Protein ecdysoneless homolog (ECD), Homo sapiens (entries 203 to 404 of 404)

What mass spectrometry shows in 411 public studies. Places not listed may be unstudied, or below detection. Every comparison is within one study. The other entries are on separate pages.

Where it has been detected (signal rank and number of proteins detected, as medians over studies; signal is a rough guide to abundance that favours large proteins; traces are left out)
- CD8+ CAR-T cells | no. 4400 of 6400 (1 study)
- KM12SM cells | no. 4500 of 6700 (1 study)
- HaCaT cells (Homo sapiens with Human alphaherpesvirus 1) | no. 4500 of 6600 (1 study)
- NCI-H1568 cells | no. 4700 of 7200 (1 study)
- U-87 MG cells | no. 4900 of 7900 (2 studies, 4100 to 5800)
- EA.hy926 cells | no. 4900 of 7900 (2 studies, 4500 to 5400)
- BT-474 cells | no. 4900 of 7700 (2 studies, 3900 to 5900)
- LPS141 cells | no. 4500 of 6600 (1 study)
- MCF7 and T47D cells | no. 4800 of 7400 (1 study)
- organotypic epidermis | no. 4600 of 6700 (1 study)
- osteoblasts | no. 4700 of 7100 (1 study)
- colon organoids | no. 4900 of 7500 (1 study)
- SW1990 cells | no. 4700 of 7000 (1 study)
- AML cells | no. 4600 of 6600 (1 study)
- embryoid bodies | no. 4800 of 7200 (1 study)
- HepG2 cells | no. 5000 of 7800 (8 studies, middle half 4100 to 5500)
- A-498 cells | no. 4900 of 7400 (1 study)
- iPSC-derived dopaminergic neurons | no. 5400 of 8800 (1 study)
- glioma stem cells | no. 5400 of 8500 (2 studies, 3900 to 6800)
- iPSC-derived retinal pigment epithelium | no. 5100 of 7600 (1 study)
- OPM-2 cells | no. 5300 of 8100 (1 study)
- SW1463 cells | no. 5500 of 8600 (1 study)
- iPSC-derived astrocytes (Homo sapiens with JC polyomavirus) | no. 5300 of 7600 (1 study)
- SEM cells | no. 5600 of 8100 (1 study)
- Merkel cell carcinoma xenograft tumor (Homo sapiens with Mus musculus) | no. 7500 of 11000 (1 study)

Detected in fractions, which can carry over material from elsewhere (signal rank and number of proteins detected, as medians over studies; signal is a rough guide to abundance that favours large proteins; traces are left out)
- HEK293 cells, exported nanoparticle-condensate complexes | no. 170 of 2500 (1 study)
- HEK293 cells, cytosol | no. 1000 of 3500 (1 study)
- fibroblasts, cytosol | no. 1500 of 6100 (1 study)
- fibroblasts, cytosol (Homo sapiens with Murine respirovirus) | no. 1600 of 5900 (1 study)

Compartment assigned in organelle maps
- cytosol | U2OS cells, HEK293 cells, SGBS adipocytes
- actin cytoskeleton, cytosol | HEK293 cells

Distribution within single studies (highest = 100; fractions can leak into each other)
- BT-549 cells 100, LCC2 cells 78, HCC1954 cells 66, HCC1937 cells 61, down to HCC70 cells 39
- BT-549 cells 100, HCC2157 cells 92, MDA-MB-231 cells 72, MDA-MB-468 cells 68, down to MDA-MB-453 cells 49
- induced pluripotent stem cells 100, RKO cells 70, HT-29 cells 39
- embryonic stem cells 100, embryoid bodies 64, foreskin fibroblasts 56
- HEK293T cells 100, CAL-33 cells 39, SK-N-AS cells 38, Jurkat cells 21
- HEK293T cells 100, RPE1 cells 85, U2OS cells 67, HCT116 cells 53
- PH5CH hepatocytes 100, HLE cells 60, HuH-6 cells 56, HLF cells 55, down to SNU-387 cells 18
- NCI-H1975 cells 100, NCI-H2030 cells 73, BLM cells 70, LPS141 cells 54, down to Jurkat cells 34
- MIA PaCa-2 cells 100, PANC-1 cells 82, HPAC cells 65, Panc 10.05 cells 46, down to SW1990 cells 13
- PH5CH cells 100, PH5CM-LTb1 cells 84, PH5CH-LTm cells 71, HLE cells 60, down to SNU-387 cells 18
- fractions of neural stem cells: whole 100, cytosol 90, nucleus 46

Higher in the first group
- NS1 G184R vs NS1 G184 virus (dsRNA-binding mutant, F103/M106 background) — human A549 cells — 2.2x (n=6)
- EBV infection (2 days) vs uninfected — primary B cells isolated from human peripheral blood and cultured — 2.8x (n=3)
- EBV infection (4 days) vs uninfected — primary B cells isolated from human peripheral blood and cultured — 2.8x (n=3)
- EBV infection (7 days) vs uninfected — primary B cells isolated from human peripheral blood and cultured — 2.8x (n=3)
- EBV infection (14 days) vs uninfected — primary B cells isolated from human peripheral blood and cultured — 2.3x (n=3)
- EBV infection (28 days) vs uninfected — primary B cells isolated from human peripheral blood and cultured — 2.3x (n=3)
- BRG1 knockout after 8 months vs early time point — human HCT116 colorectal cancer cells — 1.5x (n=2)
- indisulam (24 h) vs DMSO — human HCT116 cells — 2.4x (n=6)
- heat shock vs control — crude chromatin fraction of human HEK293 cells — 2.2x (n=3)
- heat shock followed by recovery vs control — crude chromatin fraction of human HEK293 cells — 1.7x (n=3)
- AAV5 triple transfection (72 h) vs mock transfection — human FreeStyle 293-F (HEK293) suspension cells — 2.5x (n=3)
- MG132 vs untreated, in wild type — mitochondria isolated from human HEK293 cells — 1.6x (n=3)
- MLN4924 (2 µM, 24 h) vs DMSO — human HEK293T cells — 1.8x (n=3)
- MG132 vs DMSO in complete medium — human HEK293T cells — 2.3x (n=4)
- elesclomol with CuCl2 vs vehicle (DMSO) — human HT-1080 fibrosarcoma cells — 1.5x (n=3)
- iPSC 201B7 vs parental dermal fibroblasts — human induced pluripotent stem cells 201B7 vs human dermal fibroblasts HDF1388 in culture — 2x (n=3)
- erdafitinib-resistant vs parental — human JMSU1 bladder cancer cells — 1.7x (n=3)
- chronic BRAF-inhibitor resistant vs parental, both DMSO-treated — human K029A melanoma cells — 1.3x (n=3)
- pitavastatin plus GGPP vs pitavastatin alone, in BRAF-inhibitor resistant cells — human K029A melanoma cells — 1.4x (n=3)
- CDS2 knockout vs control sgRNA — human K562 leukemia cells — 1.8x (n=4)
- ATP6V1E1 knockdown vs non-targeting control — lysosomes isolated by Lyso-IP from human K562 CRISPRi cells (total lysosomal extract) — 1.9x (n=3)
- stimulation (anti-CD3/CD28, IL-12, IL-18, 18 h) vs IL-2 only — IL-2 expanded human MAIT cells isolated from blood and cultured — 2.4x (n=4)
- FGF2 (24 h) vs control — human MCF-7 breast cancer cells — 2.1x (n=3)
- FGF4 (24 h) vs control — human MCF-7 breast cancer cells — 2.2x (n=3)
- cisplatin-resistant vs cisplatin-sensitive — human MDA-MB-231 triple-negative breast cancer cells — 2x (n=3)
- JNJ-64619178 plus indisulam (96 h) vs DMSO — human PSN1 pancreatic cancer cells — 1.5x (n=8)
- 12 h after enzymatic dissociation vs undissociated monolayer — human induced pluripotent stem cell-derived retinal pigment epithelium monolayers — 1.6x (n=3)
- 48 h after enzymatic dissociation vs undissociated monolayer — human induced pluripotent stem cell-derived retinal pigment epithelium monolayers — 1.5x (n=3)
- palbociclib alone (enlarged) vs palbociclib plus Torin1 for 6 days — human RPE1 cells arrested in G1 with palbociclib — 1.5x (n=3)
- prostratin vs untreated — human U1 promonocytic cells latently infected with HIV-1 — 1.5x (n=3)
- temozolomide for 21 days vs untreated — human U251 glioblastoma cells under continuous temozolomide treatment — 1.6x (n=5)
- 1 nM R1881 for 14 h vs DMSO — human VCaP prostate cancer cells after 2 days in hormone-deprived medium — 1.8x (n=3)

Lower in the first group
- 6 Gy irradiation (48 h) vs untreated, in PBRM1 knockout cells — human 1BR3-hTERT immortalized fibroblasts — 1.5x (n=2)
- 22Rv1 prostate cancer cells vs benign RWPE-1 cells, both in MEM — human 22Rv1 prostate cancer cells vs human RWPE-1 benign prostate epithelial cells — 3.1x (n=3)
- vemurafenib (24 h) vs untreated — human A375 melanoma cells — 1.9x (n=3)
- CR-1-31-B (10 nM, 36 h) vs DMSO — BRAF-inhibitor-resistant human A375R melanoma cells selected with PLX4032 — 1.5x (n=4)
- gefitinib (48 h) vs untreated, both with control siRNA — human A431 epidermoid carcinoma cells — 1.6x (n=3)
- gefitinib (48 h) vs untreated, both with BCL6 siRNA — human A431 epidermoid carcinoma cells — 1.6x (n=3)
- NS1 G184R vs NS1 G184 virus (F103/M106 background) — human A549 cells — 2x (n=6)
- RTCB knockout vs non-targeting control, both pre-treated with interferon alpha — human A549 lung adenocarcinoma cells pre-treated with interferon alpha — 3.6x (n=4)
- A. baumannii outer membrane vesicles (100 μg/ml, 3 h) vs PBS — human A549 lung epithelial cells — 1.4x (n=5)
- cisplatin vs dimethylformamide vehicle — human A549 lung carcinoma cells — 1.6x (n=5)
- IFN-beta deltaS13 10x vs mock — human A549 lung epithelial cells carrying an ISG15-promoter Renilla reporter (AIR cells) — 1.5x (n=3)
- tubercidin vs DMSO, SARS-CoV infected — human A549-ACE2 cells — 1.8x (n=4)
- 3D culture vs 2D adherent culture, control shGFP cells — human A673 Ewing sarcoma cells — 1.4x (n=3)
- cortical organoids (IDMA medium) vs undifferentiated iPSCs — 10-week cortical organoids differentiated from human induced pluripotent stem cells vs human induced pluripotent stem cells (UCLiOO017-A-1 line) — 8.7x (n=3)
- cortical organoids (BrainPhys medium) vs undifferentiated iPSCs — 10-week cortical organoids differentiated from human induced pluripotent stem cells vs human induced pluripotent stem cells (UCLiOO017-A-1 line) — 8.3x (n=3)
- Torin vs DMSO — cultured human cells (FamC set) — 1.7x (n=4)
- cysteine vs untreated — human cultured cells — 1.7x (n=3)
- 14 days of differentiation (PBS) vs undifferentiated — human neural stem cells differentiated in culture for 14 days vs human neural stem cells in culture — 2.4x (n=3)
- GC7 vs untreated — human DU145 prostate cancer cells — 1.6x (n=3)
- embryoid bodies vs iPSCs — embryoid bodies differentiated from human hi12 iPSCs vs human hi12 induced pluripotent stem cells — 1.6x (n=3)
- embryoid body differentiation vs undifferentiated stem cells — embryoid bodies differentiated from human H9 embryonic stem cells vs human H9 embryonic stem cells — 1.5x (n=3)
- embryoid body differentiation vs undifferentiated stem cells — embryoid bodies differentiated from human HS980 embryonic stem cells vs human HS980 embryonic stem cells — 1.6x (n=3)
- NUP58 hypomorphic mutant clones vs empty vector control, both early passage — human HAP1 cells — 1.3x (n=3)
- MRPS27 knockout vs wild type — human HEK293 cells — quantified only in wild-type (n=4)
- MRPS31 knockout vs wild type — human HEK293 cells — quantified only in wild-type (n=4)
- BI03058451 (1 µM, 24 h) vs DMSO — human HEK293 cells — 1.4x (n=3)
- CC-885 (1 µM, 24 h) vs DMSO — human HEK293 cells — 1.3x (n=3)
- MFN2 knockout vs wild type — human HEK293 cells — 1.6x (n=5)
- COX6B1 knockout vs wild type — human HEK293 cells — 1.5x (n=3)
- hypoxia (1% O2, 1 week) vs normoxia (21% O2) — human HEK293 wild-type cells — 2.2x (n=3)
- chronic heat stress 39 °C for 1 day vs 37 °C, Hsp90β knockout — human HEK293T cells — 1.8x (n=3)
- cPDS vs untreated — human HEK293T cells — 1.6x (n=5)
- DMAC1 knockout vs wild type — human HEK293T cells — 1.8x (n=3)
- cysteine-free medium vs complete medium (24 h) — human HEK293T cells — 1.8x (n=4)
- acetaminophen vs DMSO vehicle — human HepG2 hepatoma cells — 1.6x (n=3)
- narciclasine (24 h) vs DMSO — human HMC3 microglial cells — 2.4x (n=3)
- Torin2 (24 h) vs DMSO — human HMC3 microglial cells — 1.6x (n=3)
- miR-940 overexpression vs control pre-miR transfection — human HT-1080 fibrosarcoma cells — 1.8x (n=4)
- PHD2 and GSTP1 double knockout vs control — human HT29 colorectal cancer cells — 1.9x (n=3)
- dengue virus 2 infection vs mock, in empty-vector control cells — human Huh7.5 hepatoma cells transduced with lentivirus — 2.7x (n=5)
- Inflachromene (5 days) vs untreated — proliferative early-passage human IMR90 lung fibroblasts — 1.5x (n=3)
- serum starvation (0.01% FBS, 1 day) vs complete medium — proliferative early-passage human IMR90 lung fibroblasts — 1.6x (n=3)
- induced hepatocytes vs iPSCs, both control — induced hepatocytes differentiated from human iPSCs in culture vs human induced pluripotent stem cells — 5.5x (n=5)
- day 2 vs day 0 of neuronal differentiation — H9 human embryonic stem cells differentiating into induced neurons by NGN2 induction — 1.6x (n=2)
- day 4 vs day 0 of neuronal differentiation — H9 human embryonic stem cells differentiating into induced neurons by NGN2 induction — 2x (n=2)
- day 6 vs day 0 of neuronal differentiation — H9 human embryonic stem cells differentiating into induced neurons by NGN2 induction — 2.4x (n=2)
- day 8 vs day 0 of neuronal differentiation — H9 human embryonic stem cells differentiating into induced neurons by NGN2 induction — 1.9x (n=2); this study has 2 more such comparisons
- day 7 of neuronal induction vs undifferentiated iPSCs — human iPSC-derived cells carrying doxycycline-inducible NGN2, cultured feeder-free — 2.8x (n=3)
- day 14 of neuronal induction vs undifferentiated iPSCs — human iPSC-derived cells carrying doxycycline-inducible NGN2, cultured feeder-free — 3x (n=3)
- day 17 of differentiation vs day 0 — human induced pluripotent stem cells differentiated into keratinocytes in culture — 2.2x (n=5)
- day 3 of neuronal differentiation vs undifferentiated iPSCs — human KOLF2.1J iPSCs differentiated into neurons in culture — 1.9x (n=5)
- day 7 of neuronal differentiation vs undifferentiated iPSCs — human KOLF2.1J iPSCs differentiated into neurons in culture — 3.6x (n=5)
- day 10 of neuronal differentiation vs undifferentiated iPSCs — human KOLF2.1J iPSCs differentiated into neurons in culture — 2.5x (n=5)
- day 14 of neuronal differentiation vs undifferentiated iPSCs — human KOLF2.1J iPSCs differentiated into neurons in culture — 3.2x (n=5); this study has 2 more such comparisons
- day 7 of differentiation vs day 0 iPSCs — human Ff-I01 iPSCs differentiated into hepatocyte-like cells in 2D culture — 2.3x (n=3)
- day 9 of differentiation vs day 0 iPSCs — human Ff-I01 iPSCs differentiated into hepatocyte-like cells in 2D culture — 2.7x (n=3)
- day 11 of differentiation vs day 0 iPSCs — human Ff-I01 iPSCs differentiated into hepatocyte-like cells in 2D culture — 3.9x (n=3)
- day 13 of differentiation vs day 0 iPSCs — human Ff-I01 iPSCs differentiated into hepatocyte-like cells in 2D culture — 4.5x (n=3); this study has 2 more such comparisons
- pitavastatin (24 h) vs DMSO, in BRAF-inhibitor resistant cells — human K029A melanoma cells — 1.3x (n=3)
- differentiation day 1 (24 h) vs proliferating myoblasts (day -1) — immortalized human KM155C25 skeletal muscle satellite cells — 1.3x (n=3)
- differentiation day 4 (96 h) vs proliferating myoblasts (day -1) — immortalized human KM155C25 skeletal muscle satellite cells — 1.4x (n=3)
- LNCaP prostate cancer cells vs benign RWPE-1 cells, both in MEM — human LNCaP prostate cancer cells vs human RWPE-1 benign prostate epithelial cells — 2.2x (n=3)
- compound T (48 h) vs DMSO — human LNCaP cells — 3.8x (n=3)
- day 15 of differentiation vs day 0, wild type — human LUHMES cells differentiated towards neurons in culture — 4.3x (n=3)
- STARD7 shRNA knockdown vs control shRNA — human MCF7 breast cancer cells — 1.7x (n=3)
- tamoxifen-resistant (TAMR) vs parental, both serum-starved and unstimulated — human MCF7 breast cancer cells — 1.7x (n=3)
- long-term estrogen-deprived (LTED) cells in their own estrogen-free medium vs parental cells in normal medium — human MCF7 breast cancer cells — 1.8x (n=3)
- long-term estrogen deprivation vs parental regular medium — human MCF7 breast cancer cells — 1.8x (n=3)
- palbociclib (7 days) vs DMSO, in serum-containing medium — human MDA-MB-231 breast cancer cells — 1.8x (n=2)
- palbociclib (7 days) vs DMSO, serum-free medium for the last 24 h — human MDA-MB-231 breast cancer cells — 1.4x (n=3)
- doxycycline-induced EWSR1-FLI1 knockdown vs untreated — human MHH-ES-1 Ewing sarcoma cells with doxycycline-inducible EWSR1-FLI1 shRNA — 1.7x (n=3)
- YKL-06-102 (24 h) vs DMSO — human MM.1S multiple myeloma cells — 1.3x (n=2)
- dexamethasone vs solvent control — human MM1.S multiple myeloma cells — 1.8x (n=4)
- dexamethasone plus spironolactone 10 µM vs solvent control — human MM1.S multiple myeloma cells — 2.4x (n=4)
- E14 (1 µM, 18 h) vs DMSO — human MM.1S multiple myeloma cells — 2.2x (n=4)
- 100 nM crenolanib vs DMSO control — human MOLM-14 acute myeloid leukemia cells — 1.5x (n=3)
- M1 polarization (LPS + IFN-gamma) vs M2 polarization (IL-4 + IL-13) — in vitro polarized macrophages derived from blood monocytes of healthy donors — quantified only in M2 macrophages (n=3)
- ALKAL2 with lorlatinib vs ALKAL2 alone, 24 h — human NB1 neuroblastoma cells — 1.4x (n=2)
- IFN-γ (48 h) vs no IFN-γ, both with negative control siRNA — human NCI-H1944 lung adenocarcinoma cells — 1.5x (n=3)
- IFN-γ (24 h) vs no IFN-γ, both with PTP4A1 siRNA — human NCI-H1944 lung adenocarcinoma cells — 1.5x (n=3)
- IFN-γ (48 h) vs no IFN-γ, both with PTP4A1 siRNA — human NCI-H1944 lung adenocarcinoma cells — 1.7x (n=3)
- DOT1L inhibitor plus EZH2 inhibitor vs DMSO — human OCI-Ly8 diffuse large B cell lymphoma cells — 1.6x (n=4)
- MEK inhibitor (72 h) vs DMSO — human high-grade serous ovarian cancer cells — quantified only in DMSO (n=3)
- vvDD-IL2 vaccinia virus infection vs mock — human PANC-1 pancreatic carcinoma cells — 1.3x (n=4)
- 5 uM brequinar (24 h) vs DMSO — human PaTu-8902 pancreatic cancer cells — 1.5x (n=3)
- 500 nM brequinar (7 days) vs DMSO — human PaTu-8902 pancreatic cancer cells — 2.2x (n=3)
- 5 uM brequinar (7 days) vs DMSO — human PaTu-8902 pancreatic cancer cells — 2.5x (n=3)
- 500 nM brequinar (24 h) vs DMSO — human PaTu-8988T pancreatic cancer cells — 1.5x (n=3)
- 5 uM brequinar (24 h) vs DMSO — human PaTu-8988T pancreatic cancer cells — 2.3x (n=3)
- compound T (48 h) vs DMSO — human PC3 cells — 1.8x (n=3)
- day 3 vs day 0 of neuronal induction, 2D culture — human ReNcell neural stem cells differentiated into neurons — 1.8x (n=2)
- day 8 vs day 0 of neuronal induction, 2D culture — human ReNcell neural stem cells differentiated into neurons — 1.6x (n=2)
- day 18 vs day 0 of neuronal induction, 2D culture — human ReNcell neural stem cells differentiated into neurons — 1.7x (n=2)
- KSFM vs MEM culture medium in RWPE-1 cells — human RWPE-1 benign prostate epithelial cells — 1.9x (n=3)
- retinoic acid (7 days) vs vehicle — human SH-SY5Y neuroblastoma cells — quantified only in vehicle 7 d (n=3)
- differentiation for 10 days vs undifferentiated, wild type — human SH-SY5Y neuroblastoma cells — 1.6x (n=3)
- hypoxia vs normoxia, both at pH 6.4 — human SW1222 colorectal cancer cells — 2x (n=3)
- acidic pH 6.4 vs pH 7.4, both in hypoxia — human SW1222 colorectal cancer cells — 1.8x (n=3)
- 2% DMSO vs N2B27 medium without DMSO — human naive pluripotent stem cells differentiated in 2D culture toward trophectoderm — 1.6x
- DON vs untreated — human U937 promonocytic cells — 1.4x (n=3)
- DON plus prostratin vs untreated — human U937 promonocytic cells — 1.4x (n=3)

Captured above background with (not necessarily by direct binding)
- FLAG-SPSB1 pull-down vs empty vector pull-down — anti-FLAG pull-downs from human 293FT cells — quantified only in SPSB1 bait (n=4)
- DHX15 pull-down vs control IgG — immunoprecipitates from cultured human cells carrying a control Renilla sgRNA — quantified only in DHX15 IP (n=3)
- RAF1 catalytic domain-TurboID vs GFP-TurboID, both in full medium — streptavidin pull-downs of biotinylated proteins from human cells with doxycycline-inducible TurboID fusions — 2.3x (n=3)
- RAF1 catalytic domain-TurboID vs GFP-TurboID, both amino acid starved for 30 min — streptavidin pull-downs of biotinylated proteins from human cells with doxycycline-inducible TurboID fusions — 2.3x (n=3)
- PIH1D1 BioID vs EGFP BioID, with FBS — streptavidin pull-downs of BioID-labelled proteins from human Flp-In T-REx 293 cells — 2.7x (n=3)
- PIH1D1 BioID vs EGFP BioID, starvation — streptavidin pull-downs of BioID-labelled proteins from human Flp-In T-REx 293 cells — 2.4x (n=3)
- wild-type Sec61b pull-down vs control pull-down — Sec61b pull-downs from human HEK293 cells — quantified only in Sec61b WT (n=2)
- wild-type Sec61b pull-down with ER stress-inducing drug vs control pull-down — Sec61b pull-downs from human HEK293 cells — quantified only in Sec61b WT + drug (n=2)
- BirA*-FLAG-HDLBP induced (doxycycline) vs uninduced, both with biotin — streptavidin pull-downs of biotinylated proteins from human HEK293 Flp-In T-REx cells carrying BirA*-FLAG-HDLBP — quantified only in HDLBP BioID (n=2)
- CPOX-HA pull-down vs mock — anti-HA pull-downs from human HEK293 cells — 2.6x (n=4)
- BirA*-LSD1 pull-down vs BirA*-NLS — streptavidin pull-downs from human HEK293T cells transiently expressing BirA* fusion proteins — 2.7x (n=3)
- HDAC1-BirA* pull-down vs BirA*-NLS — streptavidin pull-downs from human HEK293T cells transiently expressing BirA* fusion proteins — 3.1x (n=3)
- PSMC2-BirA* pull-down vs BirA* alone — streptavidin pull-downs from human HEK293T (Flp-In T-REx 293) cells with tetracycline-induced expression of the biotin ligase BirA*, grown with biotin — 3.7x (n=4)
- TRMT112-BirA* pull-down vs eGFP-BirA* — BioID streptavidin pull-downs from human HEK293T cells — 3x (n=5)
- BirA-alpha-catenin pull-down vs BirA empty vector — streptavidin pull-downs from human HLF hepatocellular carcinoma cells expressing doxycycline-induced BirA-tagged proteins — 7.6x (n=3)
- TYK2-TurboID vs TurboID-GFP-NES, no IFN-α2 — streptavidin pull-downs of biotinylated proteins from human MRC-5/hTERT lung fibroblasts expressing TurboID fusions — quantified only in TYK2 0 min (n=3)
- TYK2-TurboID vs TurboID-GFP-NES, both with IFN-α2 for 20 min — streptavidin pull-downs of biotinylated proteins from human MRC-5/hTERT lung fibroblasts expressing TurboID fusions — quantified only in TYK2 20 min (n=3)
- TYK2-TurboID vs TurboID-GFP-NES, both with IFN-α2 for 120 min — streptavidin pull-downs of biotinylated proteins from human MRC-5/hTERT lung fibroblasts expressing TurboID fusions — quantified only in TYK2 120 min (n=3)

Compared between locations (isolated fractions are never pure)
- foreskin fibroblasts vs H9 embryonic stem cells — Homo sapiens — 1.4x lower (n=3)
- foreskin fibroblasts vs HS980 embryonic stem cells — Homo sapiens — 1.8x lower (n=3)
- HCT116 vs HCT15 cells, both with BSA vehicle — Homo sapiens — 2.1x lower (n=6)
- HepG2 cells vs PH5CH hepatocytes — Homo sapiens — 3.3x lower (n=3)
- HLE cells vs PH5CH hepatocytes — Homo sapiens — 1.7x lower (n=3)
- HT-29 cells vs iPSCs — Homo sapiens — 2.6x lower (n=3)
- nucleus vs whole cell input — human neural stem cells — 1.9x lower (n=4)
- nucleus vs cytosol — human neural stem cells — 1.9x lower (n=4)
- RKO cells vs iPSCs — Homo sapiens — 1.4x lower (n=3)